Rhizobium favelukesii Uncharacterized protein (LPU83_pLPU83d_0303)

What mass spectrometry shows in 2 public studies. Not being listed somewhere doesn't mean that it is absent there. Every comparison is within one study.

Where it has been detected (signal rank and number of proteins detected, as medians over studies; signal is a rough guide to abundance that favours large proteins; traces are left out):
- cultured cells — rank 200 of 3300 (1 study)

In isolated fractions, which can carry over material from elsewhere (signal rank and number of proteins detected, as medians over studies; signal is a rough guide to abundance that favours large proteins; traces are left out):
- cultured cells, culture medium — rank 60 of 1000 (1 study)

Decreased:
- acid stress (pH 4.6) vs neutral pH 7 — cytosolic protein fraction of Rhizobium favelukesii LPU83 cultures — 9.1× (n=3)